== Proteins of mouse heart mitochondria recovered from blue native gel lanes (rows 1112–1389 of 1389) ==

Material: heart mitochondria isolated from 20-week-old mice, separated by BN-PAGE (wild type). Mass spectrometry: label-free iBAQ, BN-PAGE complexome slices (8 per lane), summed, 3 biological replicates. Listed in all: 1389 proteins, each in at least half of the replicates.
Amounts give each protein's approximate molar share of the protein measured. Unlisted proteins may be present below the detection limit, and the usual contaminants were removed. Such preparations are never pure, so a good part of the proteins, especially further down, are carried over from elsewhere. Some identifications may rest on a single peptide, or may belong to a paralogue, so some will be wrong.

rank	gene_name	protein_id	protein	share (ppm)	detected_in	annotated_in
1112	Yme1l1	O88967	ATP-dependent zinc metalloprotease YME1L1	2.2	3/3	mitochondrion
1113	Rpl3	P27659	Large ribosomal subunit protein uL3	2.1	2/3	nucleus and nucleolus
1114	Agpat3	Q9D517	1-acyl-sn-glycerol-3-phosphate acyltransferase gamma	2.1	2/3	endoplasmic reticulum and nucleus
1115	Luc7l2	Q7TNC4	Putative RNA-binding protein Luc7-like 2	2.1	3/3	nucleus and nucleoplasm
1116	Cdc42	P60766	Cell division control protein 42 homolog	2.1	2/3	cell membrane and midbody
1117	Mat2a/Mat1a	Q3THS6	S-adenosylmethionine synthase isoform type-2	2.1	2/3	
1118	Tmem263	Q9DAM7	Transmembrane protein 263	2.1	3/3	membrane
1119	Eif3l	Q8QZY1	Eukaryotic translation initiation factor 3 subunit L	2.1	3/3	cytoplasm
1120	Srrm2	Q8BTI8	Serine/arginine repetitive matrix protein 2	2.1	2/3	nucleus
1121	Sptan1	P16546	Spectrin alpha chain, non-erythrocytic 1	2.1	3/3	cytoplasm and cytoskeleton
1122	Zfyve1	Q810J8	Zinc finger FYVE domain-containing protein 1	2.1	3/3	Golgi and endoplasmic reticulum
1123	Abhd16a	Q9Z1Q2	Phosphatidylserine lipase ABHD16A	2.1	3/3	membrane
1124	Itga7	Q61738	Integrin alpha-7	2.1	3/3	membrane
1125	Cstf2/Cstf2t	Q8BIQ5	Cleavage stimulation factor subunit 2	2	3/3	nucleus
1126	Get3	O54984	ATPase GET3	2	3/3	cytoplasm and endoplasmic reticulum
1127	Dars2	Q8BIP0	Aspartate--tRNA ligase, mitochondrial	2	3/3	mitochondrion
1128	Aldh3a2	P47740	Aldehyde dehydrogenase family 3 member A2	2	3/3	membrane and microsome membrane
1129	Akr1a1	Q9JII6	Aldo-keto reductase family 1 member A1	2	3/3	cytoplasm and cytosol
1130	Rpl10/Rpl10l	Q6ZWV3	Large ribosomal subunit protein uL16	2	2/3	cytoplasm
1131	Kpna4/Kpna3	O35343	Importin subunit alpha-3	1.9	3/3	cytoplasm and nucleus
1132	Sdhaf1	Q3U276	Succinate dehydrogenase assembly factor 1, mitochondrial	1.9	2/3	mitochondrion
1133	Rpl32	P62911	Large ribosomal subunit protein eL32	1.9	2/3	cytoplasm
1134	Clns1a	Q61189	Methylosome subunit pICln	1.9	3/3	cytoplasm and cytosol
1135	Lclat1	Q3UN02	Lysocardiolipin acyltransferase 1	1.9	3/3	endoplasmic reticulum
1136	Aldh18a1	Q9Z110	Delta-1-pyrroline-5-carboxylate synthase	1.9	3/3	mitochondrion
1137	Dsp	E9Q557	Desmoplakin	1.9	3/3	cell junction and desmosome
1138	Rpl3l	E9PWZ3	Large ribosomal subunit protein uL3-like	1.9	3/3	
1139	Slc25a46	Q9CQS4	Mitochondrial outer membrane protein SLC25A46	1.9	3/3	mitochondrion
1140	Ilf3	Q9Z1X4	Interleukin enhancer-binding factor 3	1.9	3/3	nucleus and nucleolus
1141	Sqstm1	Q64337	Sequestosome-1	1.8	2/3	cytoplasmic vesicle and autophagosome
1142	Ralb	Q9JIW9	Ras-related protein Ral-B	1.8	3/3	cell membrane and midbody
1143	Slc25a40	Q8BGP6	Mitochondrial glutathione transporter SLC25A40	1.8	3/3	mitochondrion
1144	Stt3a	P46978	Dolichyl-diphosphooligosaccharide--protein glycosyltransferase subunit STT3A	1.8	3/3	endoplasmic reticulum
1145	Prmt1	Q9JIF0	Protein arginine N-methyltransferase 1	1.8	2/3	nucleus and nucleoplasm
1146	Myh4/Myh1	Q5SX39	Myosin-4	1.8	3/3	cytoplasm and myofibril
1147	Slc25a15	Q9WVD5	Mitochondrial ornithine transporter 1	1.8	3/3	mitochondrion
1148	Atp6v0d1	P51863	V-type proton ATPase subunit d 1	1.8	3/3	membrane and lysosome
1149	Lnpep	Q8C129	Leucyl-cystinyl aminopeptidase	1.8	3/3	cell membrane and endomembrane system
1150	Mcm6	P97311	DNA replication licensing factor MCM6	1.8	3/3	nucleus and chromosome
1151	Rps13	P62301	Small ribosomal subunit protein uS15	1.8	2/3	cytoplasm and nucleus
1152	Rhot2	Q8JZN7	Mitochondrial Rho GTPase 2	1.8	3/3	mitochondrion
1153	Tnpo1/Tnpo2	Q8BFY9	Transportin-1	1.8	2/3	cytoplasm and nucleus
1154	Art3	Q8R2G4	Ecto-ADP-ribosyltransferase 3	1.8	2/3	cell membrane
1155	Nars2	Q8BGV0	Asparaginyl-tRNA synthetase	1.7	3/3	mitochondrion
1156	Ccdc51	Q3URS9	Mitochondrial potassium channel	1.7	3/3	mitochondrion
1157	F11r	O88792	Junctional adhesion molecule A	1.7	2/3	cell junction and tight junction
1158	Eftud2	O08810	116 kDa U5 small nuclear ribonucleoprotein component	1.7	3/3	nucleus
1159	Dst	Q91ZU6	Dystonin	1.7	3/3	cytoplasm and cytoskeleton
1160	Coro6	Q920M5	Coronin-6	1.7	2/3	
1161	Rexo2	Q9D8S4	Oligoribonuclease, mitochondrial	1.7	2/3	mitochondrion and cytoplasm
1162	Pzp	Q61838	Pregnancy zone protein	1.7	3/3	secreted
1163	Tbl1xr1/Tbl1x	Q8BHJ5	F-box-like/WD repeat-containing protein TBL1XR1	1.7	3/3	nucleus
1164	Sf3b1	Q99NB9	Splicing factor 3B subunit 1	1.6	3/3	nucleus
1165	Arf4/Arf5	P61750	ADP-ribosylation factor 4	1.6	2/3	Golgi and membrane
1166	Top1	Q04750	DNA topoisomerase 1	1.6	3/3	nucleus and nucleolus
1167	Emc2	Q9CRD2	ER membrane protein complex subunit 2	1.6	3/3	endoplasmic reticulum
1168	Comtd1	Q8BIG7	Catechol O-methyltransferase domain-containing protein 1	1.6	2/3	membrane
1169	Gpc1	Q9QZF2	Glypican-1	1.6	2/3	cell membrane and endosome
1170	Cdk1	P11440	Cyclin-dependent kinase 1	1.6	2/3	nucleus and cytoplasm
1171	Pfkm	P47857	ATP-dependent 6-phosphofructokinase, muscle type	1.6	3/3	cytoplasm and cell projection
1172	Idh1	O88844	Isocitrate dehydrogenase [NADP] cytoplasmic	1.6	3/3	cytoplasm and cytosol
1173	Rab18	P35293	Ras-related protein Rab-18	1.6	2/3	endoplasmic reticulum and Golgi
1174	Coa7	Q921H9	Cytochrome c oxidase assembly factor 7	1.6	2/3	mitochondrion
1175	Oma1	Q9D8H7	Metalloendopeptidase OMA1, mitochondrial	1.6	3/3	mitochondrion
1176	Hars2	Q99KK9	Histidine--tRNA ligase, mitochondrial	1.6	3/3	mitochondrion
1177	Usp14	Q9JMA1	Ubiquitin carboxyl-terminal hydrolase 14	1.5	3/3	cytoplasm and cell membrane
1178	Ppp6r3	Q922D4	Serine/threonine-protein phosphatase 6 regulatory subunit 3	1.5	3/3	cytoplasm and nucleus
1179	Ndufaf6	A2AIL4	NADH dehydrogenase (ubiquinone) complex I, assembly factor 6	1.5	2/3	mitochondrion
1180	Psmd2	Q8VDM4	26S proteasome non-ATPase regulatory subunit 2	1.5	3/3	
1181	Iscu	Q9D7P6	Iron-sulfur cluster assembly enzyme ISCU	1.5	3/3	mitochondrion
1182	Ahcy	P50247	Adenosylhomocysteinase	1.5	3/3	cytoplasm and melanosome
1183	Hp1bp3	Q3TEA8	Heterochromatin protein 1-binding protein 3	1.5	3/3	nucleus and chromosome
1184	H1f10	Q80ZM5	H1 histone family, member X	1.5	2/3	
1185	Fastkd2	Q922E6	FAST kinase domain-containing protein 2, mitochondrial	1.5	3/3	mitochondrion
1186	Matn2	O08746	Matrilin-2	1.5	2/3	secreted
1187	Usp5	P56399	Ubiquitin carboxyl-terminal hydrolase 5	1.5	3/3	cytoplasm and stress granule
1188	Fitm1	Q91V79	Fat storage-inducing transmembrane protein 1	1.4	3/3	endoplasmic reticulum
1189	Nudc	O35685	Nuclear migration protein nudC	1.4	3/3	cytoplasm and cytoskeleton
1190	Ldah	Q8BVA5	Lipid droplet-associated hydrolase	1.4	3/3	lipid droplet and endoplasmic reticulum
1191	Timm8b	P62077	Mitochondrial import inner membrane translocase subunit Tim8 B	1.4	2/3	mitochondrion
1192	Psmc3	O88685	26S proteasome regulatory subunit 6A	1.4	3/3	cytoplasm and nucleus
1193	Pacsin2	Q9WVE8	Protein kinase C and casein kinase substrate in neurons protein 2	1.4	2/3	cytoplasm and cytoskeleton
1194	Anxa10	Q9QZ10	Annexin A10	1.4	3/3	
1195	Tpm4	Q6IRU2	Tropomyosin alpha-4 chain	1.4	2/3	cytoplasm and cytoskeleton
1196	Csnk2b	P67871	Casein kinase II subunit beta	1.4	2/3	nucleus
1197	Nploc4	P60670	Nuclear protein localization protein 4 homolog	1.3	3/3	cytoplasm and cytosol
1198	Exosc4	Q921I9	Exosome complex component RRP41	1.3	2/3	cytoplasm and nucleus
1199	Khsrp	Q3U0V1	Far upstream element-binding protein 2	1.3	3/3	nucleus and cytoplasm
1200	Hmgcs2	P54869	Hydroxymethylglutaryl-CoA synthase, mitochondrial	1.3	3/3	mitochondrion
1201	Hdlbp	Q8VDJ3	Vigilin	1.3	3/3	cytoplasm and nucleus
1202	Gstm6	G5E8M7	Glutathione S-transferase	1.3	3/3	
1203	Pdcd6ip	Q9WU78	Programmed cell death 6-interacting protein	1.3	3/3	cytoplasm and cytosol
1204	Srsf2	Q62093	Serine/arginine-rich splicing factor 2	1.3	2/3	nucleus and nucleoplasm
1205	Ndufaf5	A2APY7	Arginine-hydroxylase NDUFAF5, mitochondrial	1.3	2/3	mitochondrion
1206	Naa50	Q6PGB6	N-alpha-acetyltransferase 50	1.3	3/3	cytoplasm and nucleus
1207	Iqgap1	Q9JKF1	Ras GTPase-activating-like protein IQGAP1	1.3	3/3	cell membrane and nucleus
1208	Copb2	O55029	Coatomer subunit beta'	1.3	3/3	cytoplasm and cytosol
1209	Clpb	Q60649	Mitochondrial disaggregase	1.3	2/3	mitochondrion
1210	Psmd11	Q8BG32	26S proteasome non-ATPase regulatory subunit 11	1.3	3/3	
1211	Tmed2	Q9R0Q3	Transmembrane emp24 domain-containing protein 2	1.3	2/3	cytoplasmic vesicle membrane and cytoplasmic vesicle
1212	Mettl17	Q3U2U7	Ribosome assembly protein METTL17, mitochondrial	1.3	3/3	mitochondrion
1213	Rab11a	P62492	Ras-related protein Rab-11A	1.2	3/3	cell membrane and endosome membrane
1214	Ppp4c	P97470	Serine/threonine-protein phosphatase 4 catalytic subunit	1.2	3/3	cytoplasm and nucleus
1215	Mtif2	Q91YJ5	Translation initiation factor IF-2, mitochondrial	1.2	3/3	mitochondrion
1216	Rhot1	Q8BG51	Mitochondrial Rho GTPase 1	1.2	3/3	mitochondrion
1217	Puf60	Q3UEB3	Poly(U)-binding-splicing factor PUF60	1.2	3/3	nucleus
1218	Apmap	Q9D7N9	Adipocyte plasma membrane-associated protein	1.2	2/3	membrane
1219	Nup155	Q99P88	Nuclear pore complex protein Nup155	1.2	3/3	nucleus and nuclear pore complex
1220	Prnp	P04925	Major prion protein	1.2	2/3	cell membrane and Golgi
1221	Prpsap2	Q8R574	Phosphoribosyl pyrophosphate synthase-associated protein 2	1.2	3/3	
1222	Ctnna1/Ctnna2	P26231	Catenin alpha-1	1.1	3/3	cytoplasm and cytoskeleton
1223	Surf4	Q64310	Surfeit locus protein 4	1.1	2/3	endoplasmic reticulum and Golgi
1224	Uggt2	E9Q4X2	UDP-glucose:glycoprotein glucosyltransferase 1	1.1	2/3	
1225	Ubxn1	Q922Y1	UBX domain-containing protein 1	1.1	3/3	cytoplasm
1226	H2-D1/H2-Q10/H2-L	P01899	H-2 class I histocompatibility antigen, D-B alpha chain	1.1	2/3	membrane
1227	Eef1a2	P62631	Elongation factor 1-alpha 2	1.1	3/3	endoplasmic reticulum
1228	Kars1	Q99MN1	Lysine--tRNA ligase	1.1	3/3	cytoplasm and cytosol
1229	Armc1	Q9D7A8	Armadillo repeat-containing protein 1	1.1	2/3	cytoplasm and mitochondrion
1230	Yars2	Q8BYL4	Tyrosine--tRNA ligase, mitochondrial	1.1	3/3	mitochondrion
1231	Cops2	P61202	COP9 signalosome complex subunit 2	1.1	2/3	cytoplasm and nucleus
1232	Pygm	Q9WUB3	Glycogen phosphorylase, muscle form	1.1	3/3	
1233	Tefm	Q5SSK3	Transcription elongation factor, mitochondrial	1.1	3/3	mitochondrion
1234	Psmd4	O35226	26S proteasome non-ATPase regulatory subunit 4	1.1	3/3	
1235	Rala	P63321	Ras-related protein Ral-A	1.1	2/3	cell membrane and cleavage furrow
1236	Nme3	Q9WV85	Nucleoside diphosphate kinase 3	1	3/3	mitochondrion and cytoplasm
1237	Psme2	P97372	Proteasome activator complex subunit 2	1	2/3	
1238	Scp2	P32020	Sterol carrier protein 2	1	3/3	cytoplasm and peroxisome
1239	Hyou1	Q9JKR6	Hypoxia up-regulated protein 1	1	3/3	endoplasmic reticulum
1240	Abcb9	Q9JJ59	ABC-type oligopeptide transporter ABCB9	1	2/3	lysosome
1241	Atp1b3	P97370	Sodium/potassium-transporting ATPase subunit beta-3	0.99	2/3	apical cell membrane and basolateral cell membrane
1242	Psmb5	O55234	Proteasome subunit beta type-5	0.97	3/3	cytoplasm and nucleus
1243	Coasy	Q9DBL7	Bifunctional coenzyme A synthase	0.94	3/3	cytoplasm and mitochondrion
1244	Palld	Q9ET54	Palladin	0.94	2/3	cytoplasm and cytoskeleton
1245	Psap	Q61207	Prosaposin	0.93	2/3	secreted and lysosome
1246	Chd4	Q6PDQ2	Chromodomain-helicase-DNA-binding protein 4	0.93	3/3	nucleus and cytoplasm
1247	Pfas	Q5SUR0	Phosphoribosylformylglycinamidine synthase	0.93	3/3	cytoplasm
1248	Psma1	Q9R1P4	Proteasome subunit alpha type-1	0.92	3/3	cytoplasm and nucleus
1249	Tmed7	E9Q7G1	Transmembrane emp24 domain-containing protein 7	0.92	2/3	
1250	Rps18	P62270	Small ribosomal subunit protein uS13	0.92	3/3	cytoplasm
1251	Ik	Q9Z1M8	Protein Red	0.91	2/3	nucleus and nucleoplasm
1252	Asns	Q61024	Asparagine synthetase [glutamine-hydrolyzing]	0.9	3/3	
1253	Gdpd1	Q9CRY7	Lysophospholipase D GDPD1	0.9	2/3	cytoplasm and membrane
1254	Drg1	P32233	Developmentally-regulated GTP-binding protein 1	0.88	2/3	nucleus and cytoplasm
1255	Cacna2d1	O08532	Voltage-dependent calcium channel subunit alpha-2/delta-1	0.88	3/3	membrane and cell membrane
1256	Cdipt	Q8VDP6	CDP-diacylglycerol--inositol 3-phosphatidyltransferase	0.88	2/3	endoplasmic reticulum and cell membrane
1257	Serbp1	Q9CY58	SERPINE1 mRNA-binding protein 1	0.87	3/3	cytoplasm and nucleus
1258	Mcm7	Q61881	DNA replication licensing factor MCM7	0.87	2/3	nucleus and chromosome
1259	Ddx1	Q91VR5	ATP-dependent RNA helicase DDX1	0.87	3/3	nucleus and cytoplasm
1260	Col1a1	P11087	Collagen alpha-1(I) chain	0.86	2/3	secreted and extracellular space
1261	Col6a3	J3QQ16	Collagen, type VI, alpha 3	0.84	2/3	
1262	Mtrex	Q9CZU3	Exosome RNA helicase MTR4	0.84	3/3	nucleus and nucleoplasm
1263	Trdn	E9Q9K5	Triadin	0.82	2/3	sarcoplasmic reticulum membrane
1264	Tmx1	Q8VBT0	Thioredoxin-related transmembrane protein 1	0.81	2/3	endoplasmic reticulum and mitochondrion
1265	Cenpf	E9Q3P4	Centromere protein F	0.8	2/3	
1266	Agpat5	Q9D1E8	1-acyl-sn-glycerol-3-phosphate acyltransferase epsilon	0.79	3/3	endoplasmic reticulum and nucleus
1267	Hnrnph2	P70333	Heterogeneous nuclear ribonucleoprotein H2	0.79	3/3	nucleus and nucleoplasm
1268	Pafah1b1	P63005	Platelet-activating factor acetylhydrolase IB subunit beta	0.78	3/3	cytoplasm and cytoskeleton
1269	Dstn	Q9R0P5	Destrin	0.78	2/3	
1270	Copa	Q8CIE6	Coatomer subunit alpha	0.77	3/3	cytoplasm and Golgi
1271	Coq2	Q66JT7	4-hydroxybenzoate polyprenyltransferase, mitochondrial	0.76	2/3	mitochondrion
1272	Ccdc47	Q9D024	PAT complex subunit CCDC47	0.76	3/3	endoplasmic reticulum and rough endoplasmic reticulum membrane
1273	Mcm3	P25206	DNA replication licensing factor MCM3	0.75	3/3	nucleus and chromosome
1274	Psmd3	P14685	26S proteasome non-ATPase regulatory subunit 3	0.74	2/3	
1275	Paics	Q9DCL9	Bifunctional phosphoribosylaminoimidazole carboxylase/phosphoribosylaminoimidazole succinocarboxamide synthetase	0.74	2/3	
1276	Rhoc	Q62159	Rho-related GTP-binding protein RhoC	0.74	2/3	cell membrane and cleavage furrow
1277	Kpna6	O35345	Importin subunit alpha-7	0.74	2/3	cytoplasm
1278	Sardh	Q99LB7	Sarcosine dehydrogenase, mitochondrial	0.73	2/3	mitochondrion
1279	Slc27a1	Q60714	Long-chain fatty acid transport protein 1	0.73	3/3	cell membrane and mitochondrion
1280	Ckap4	Q8BMK4	Cytoskeleton-associated protein 4	0.73	3/3	endoplasmic reticulum and cell membrane
1281	Nasp	Q99MD9	Nuclear autoantigenic sperm protein	0.73	2/3	cytoplasm and nucleus
1282	Kpna1	Q60960	Importin subunit alpha-5	0.72	3/3	cytoplasm and nucleus
1283	Psma6	Q9QUM9	Proteasome subunit alpha type-6	0.72	2/3	cytoplasm and nucleus
1284	Aimp1	P31230	Aminoacyl tRNA synthase complex-interacting multifunctional protein 1	0.7	3/3	nucleus and cytoplasm
1285	Fermt2	Q8CIB5	Fermitin family homolog 2	0.7	3/3	cytoplasm and cell cortex
1286	Smarca5	Q91ZW3	SWI/SNF-related matrix-associated actin-dependent regulator of chromatin subfamily A member 5	0.69	3/3	nucleus and chromosome
1287	Sf3a1	Q8K4Z5	Splicing factor 3A subunit 1	0.68	3/3	nucleus
1288	Ctsa	P16675	Lysosomal protective protein	0.67	3/3	lysosome
1289	Tomm70	Q9CZW5	Mitochondrial import receptor subunit TOM70	0.67	3/3	mitochondrion
1290	Cox10	Q8CFY5	Protoheme IX farnesyltransferase, mitochondrial	0.67	3/3	mitochondrion
1291	Flot1	O08917	Flotillin-1	0.67	3/3	cell membrane and endosome
1292	Acsm5	Q8BGA8	Acyl-coenzyme A synthetase ACSM5, mitochondrial	0.67	2/3	mitochondrion
1293	Sec13	Q9D1M0	Protein SEC13 homolog	0.66	3/3	cytoplasmic vesicle and copii-coated vesicle membrane
1294	Armc10	Q9D0L7	Armadillo repeat-containing protein 10	0.65	2/3	endoplasmic reticulum and mitochondrion
1295	Cdc5l	Q6A068	Cell division cycle 5-like protein	0.64	3/3	nucleus and cytoplasm
1296	Snrnp200	Q6P4T2	U5 small nuclear ribonucleoprotein 200 kDa helicase	0.63	3/3	nucleus
1297	Pwp1	Q99LL5	Periodic tryptophan protein 1 homolog	0.63	2/3	nucleus and nucleolus
1298	Dpysl2	O08553	Dihydropyrimidinase-related protein 2	0.63	2/3	cytoplasm and cytosol
1299	Ddx46	Q569Z5	Probable ATP-dependent RNA helicase DDX46	0.61	3/3	nucleus and cajal body
1300	Nr3c1	P06537	Glucocorticoid receptor	0.61	2/3	cytoplasm and nucleus
1301	Ftsj3	Q9DBE9	pre-rRNA 2'-O-ribose RNA methyltransferase FTSJ3	0.6	3/3	nucleus and nucleolus
1302	Sf3b3	Q921M3	Splicing factor 3B subunit 3	0.6	2/3	nucleus
1303	Eif5	P59325	Eukaryotic translation initiation factor 5	0.6	2/3	cytoplasm
1304	Lrrc10	Q8K3W2	Leucine-rich repeat-containing protein 10	0.59	3/3	nucleus
1305	Ssrp1	Q08943	FACT complex subunit SSRP1	0.59	3/3	nucleus and chromosome
1306	Atl2	Q6PA06	Atlastin-2	0.58	3/3	endoplasmic reticulum
1307	Ctbp1	O88712	C-terminal-binding protein 1	0.57	2/3	cytoplasm and nucleus
1308	Gstp2/Gstp1	P46425	Glutathione S-transferase P 2	0.57	2/3	
1309	Nampt	Q99KQ4	Nicotinamide phosphoribosyltransferase	0.57	3/3	nucleus and cytoplasm
1310	Aars2	Q14CH7	Alanine--tRNA ligase, mitochondrial	0.56	3/3	mitochondrion
1311	Rars2	Q3U186	Probable arginine--tRNA ligase, mitochondrial	0.55	2/3	mitochondrion
1312	Chchd6	Q91VN4	MICOS complex subunit Mic25	0.53	2/3	mitochondrion
1313	Ddx42	Q810A7	ATP-dependent RNA helicase DDX42	0.52	2/3	cytoplasm and nucleus
1314	Tfrc	Q62351	Transferrin receptor protein 1	0.51	3/3	cell membrane and melanosome
1315	Ryr2	E9Q401	Ryanodine receptor 2	0.5	3/3	sarcoplasmic reticulum membrane
1316	Iws1	Q8C1D8	Protein IWS1 homolog	0.49	2/3	nucleus
1317	Cd96	Q3U0X8	T-cell surface protein tactile	0.49	2/3	membrane
1318	Srp68	Q8BMA6	Signal recognition particle subunit SRP68	0.49	3/3	cytoplasm and nucleus
1319	Cluh	Q5SW19	Clustered mitochondria protein homolog	0.49	2/3	cytoplasm and cytoplasmic granule
1320	Mrs2	Q5NCE8	Magnesium transporter MRS2 homolog, mitochondrial	0.48	2/3	mitochondrion
1321	Snrnp70	Q62376	U1 small nuclear ribonucleoprotein 70 kDa	0.48	3/3	nucleus and nucleoplasm
1322	Pdp2	Q504M2	[Pyruvate dehydrogenase [acetyl-transferring]]-phosphatase 2, mitochondrial	0.48	2/3	mitochondrion
1323	Neb	A2AQB2	Nebulin	0.48	2/3	
1324	Ctnnb1	Q02248	Catenin beta-1	0.47	3/3	cytoplasm and nucleus
1325	Stat3	P42227	Signal transducer and activator of transcription 3	0.46	3/3	cytoplasm and nucleus
1326	Niban2	Q8R1F1	Protein Niban 2	0.46	2/3	cytoplasm and cytosol
1327	Atp6v0a1	Q9Z1G4	V-type proton ATPase 116 kDa subunit a 1	0.46	3/3	cytoplasmic vesicle and clathrin-coated vesicle membrane
1328	Ktn1	A0A087WQF8	Kinectin	0.45	2/3	
1329	Cyp27a1	Q9DBG1	Sterol 26-hydroxylase, mitochondrial	0.44	2/3	mitochondrion
1330	Fasn	P19096	Fatty acid synthase	0.44	3/3	cytoplasm and melanosome
1331	Cad	B2RQC6	Multifunctional protein CAD	0.43	3/3	cytoplasm and nucleus
1332	Plod2	Q9R0B9	Procollagen-lysine,2-oxoglutarate 5-dioxygenase 2	0.42	2/3	rough endoplasmic reticulum membrane
1333	Prpf6	Q91YR7	Pre-mRNA-processing factor 6	0.42	3/3	nucleus and nucleoplasm
1334	Ttc19	Q8CC21	Tetratricopeptide repeat protein 19, mitochondrial	0.42	2/3	mitochondrion
1335	Ide	Q9JHR7	Insulin-degrading enzyme	0.42	3/3	cytoplasm and cytosol
1336	Psmd12	Q9D8W5	26S proteasome non-ATPase regulatory subunit 12	0.42	2/3	
1337	Phyh	O35386	Phytanoyl-CoA dioxygenase, peroxisomal	0.42	2/3	peroxisome
1338	Atp2c1	Q80XR2	Calcium-transporting ATPase type 2C member 1	0.41	3/3	Golgi
1339	Slc25a1	Q8JZU2	Tricarboxylate transport protein, mitochondrial	0.41	2/3	mitochondrion
1340	Nsun2	Q1HFZ0	RNA cytosine C(5)-methyltransferase NSUN2	0.41	2/3	nucleus and nucleolus
1341	Alas1	Q8VC19	5-aminolevulinate synthase, non-specific, mitochondrial	0.4	3/3	mitochondrion
1342	Lama4	P97927	Laminin subunit alpha-4	0.4	2/3	secreted and extracellular space
1343	Eif3b	Q8JZQ9	Eukaryotic translation initiation factor 3 subunit B	0.4	3/3	cytoplasm and stress granule
1344	Mrm1	Q99J25	rRNA methyltransferase 1, mitochondrial	0.39	2/3	mitochondrion
1345	Hnrnpul1	Q8VDM6	Heterogeneous nuclear ribonucleoprotein U-like protein 1	0.39	2/3	nucleus
1346	Wdr5	P61965	WD repeat-containing protein 5	0.38	2/3	nucleus
1347	Hars1	Q61035	Histidine--tRNA ligase, cytoplasmic	0.38	2/3	cytoplasm
1348	Sirt2	Q8VDQ8	NAD-dependent protein deacetylase sirtuin-2	0.36	2/3	nucleus and cytoplasm
1349	Copb1	Q9JIF7	Coatomer subunit beta	0.36	3/3	cytoplasm and Golgi
1350	Eppk1	Q8R0W0	Epiplakin	0.36	3/3	cytoplasm and cytoskeleton
1351	Ehd1	Q9WVK4	EH domain-containing protein 1	0.35	2/3	recycling endosome membrane and early endosome membrane
1352	Myot	Q9JIF9	Myotilin	0.35	2/3	cell membrane and sarcolemma
1353	Paf1	Q8K2T8	RNA polymerase II-associated factor 1 homolog	0.35	3/3	nucleus
1354	Hrc	G5E8J6	Histidine rich calcium binding protein	0.33	3/3	
1355	Kdm1a	Q6ZQ88	Lysine-specific histone demethylase 1A	0.32	3/3	nucleus and chromosome
1356	Hsph1	Q61699	Heat shock protein 105 kDa	0.32	2/3	cytoplasm and nucleus
1357	Septin9	Q80UG5	Septin-9	0.31	2/3	cytoplasm and cytoskeleton
1358	Gfpt1	P47856	Glutamine--fructose-6-phosphate aminotransferase [isomerizing] 1	0.31	2/3	
1359	Dsg2	O55111	Desmoglein-2	0.31	2/3	cell membrane and cell junction
1360	Supt16h	Q920B9	FACT complex subunit SPT16	0.3	3/3	nucleus and chromosome
1361	Prkcb/Prkca	P68404	Protein kinase C beta type	0.29	2/3	cytoplasm and nucleus
1362	Gtf2i	Q9ESZ8	General transcription factor II-I	0.28	3/3	cytoplasm and nucleus
1363	Slc25a36	Q922G0	Solute carrier family 25 member 36	0.28	2/3	mitochondrion
1364	Huwe1	Q7TMY8	E3 ubiquitin-protein ligase HUWE1	0.27	3/3	cytoplasm and nucleus
1365	Cacna1c	A0A087WQT9	Voltage-dependent L-type calcium channel subunit alpha-1C	0.27	3/3	
1366	Atl3	Q91YH5	Atlastin-3	0.27	2/3	endoplasmic reticulum
1367	Atp6v1b2	P62814	V-type proton ATPase subunit B, brain isoform	0.26	2/3	apical cell membrane and melanosome
1368	Acox3	Q9EPL9	Peroxisomal acyl-coenzyme A oxidase 3	0.26	2/3	peroxisome
1369	Aars1	Q8BGQ7	Alanine--tRNA ligase, cytoplasmic	0.25	3/3	cytoplasm and nucleus
1370	Rock2/Rock1	P70336	Rho-associated protein kinase 2	0.25	2/3	cytoplasm and cell membrane
1371	Cp	Q61147	Ceruloplasmin	0.25	2/3	secreted
1372	Pde3a	Q9Z0X4	cGMP-inhibited 3',5'-cyclic phosphodiesterase 3A	0.24	2/3	membrane and cytoplasm
1373	Top2a	Q01320	DNA topoisomerase 2-alpha	0.22	3/3	cytoplasm and nucleus
1374	Tpr	F6ZDS4	Nucleoprotein TPR	0.22	3/3	nucleus and nuclear pore complex
1375	Cdk13	Q69ZA1	Cyclin-dependent kinase 13	0.22	2/3	nucleus
1376	Bysl	O54825	Bystin	0.21	3/3	cytoplasm and nucleus
1377	Tp53bp1	P70399	TP53-binding protein 1	0.2	2/3	nucleus and chromosome
1378	Pxdn	Q3UQ28	Peroxidasin homolog	0.19	3/3	secreted and extracellular space
1379	Apoa4	P06728	Apolipoprotein A-IV	0.17	2/3	secreted
1380	P4ha1	Q60715	Prolyl 4-hydroxylase subunit alpha-1	0.15	2/3	endoplasmic reticulum
1381	Smc1a	Q9CU62	Structural maintenance of chromosomes protein 1A	0.11	3/3	nucleus and chromosome
1382	Uggt1	Q6P5E4	UDP-glucose:glycoprotein glucosyltransferase 1	0.11	2/3	endoplasmic reticulum
1383	Spta1	P08032	Spectrin alpha chain, erythrocytic 1	0.1	2/3	cytoplasm and cytoskeleton
1384	Sptb	P15508	Spectrin beta chain, erythrocytic	0.097	2/3	cytoplasm and cytoskeleton
1385	Upf1	Q9EPU0	Regulator of nonsense transcripts 1	0.088	2/3	cytoplasm and p-body
1386	Trip12	G5E870	E3 ubiquitin-protein ligase TRIP12	0.084	2/3	nucleus and nucleoplasm
1387	Glg1	Q61543	Golgi apparatus protein 1	0.055	2/3	cell membrane and Golgi
1388	Sacs	Q9JLC8	Sacsin	0.046	3/3	cytoplasm
1389	Ahnak	E9Q616	AHNAK nucleoprotein	0.037	2/3	